== Zymomonas mobilis rnc – Ribonuclease 3 [Q9Z5U2] ==

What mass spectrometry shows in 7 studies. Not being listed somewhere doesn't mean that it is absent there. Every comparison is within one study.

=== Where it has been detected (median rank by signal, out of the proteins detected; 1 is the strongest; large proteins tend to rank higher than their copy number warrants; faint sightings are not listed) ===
* cultured cells [#800 of 1500 (7 studies, 590 to 940)]

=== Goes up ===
* aerobic vs anaerobic growth, rich medium, stationary phase [Zymomonas mobilis ZM4 cells grown in rich medium with glucose]: 1.8x (n=3)
* 50% hydrolysate vs minimal medium [Zymomonas mobilis ZM4 cultures grown anaerobically]: 1.8x (n=3)
* 100% hydrolysate vs minimal medium [Zymomonas mobilis ZM4 cultures grown anaerobically]: 2x (n=3)
* 0.8 M ethanol vs untreated minimal medium [Zymomonas mobilis ZM4 cultures grown anaerobically]: 1.6x (n=3)
* 0.15 M isobutanol vs untreated minimal medium [Zymomonas mobilis ZM4 cultures grown anaerobically]: 1.7x (n=4)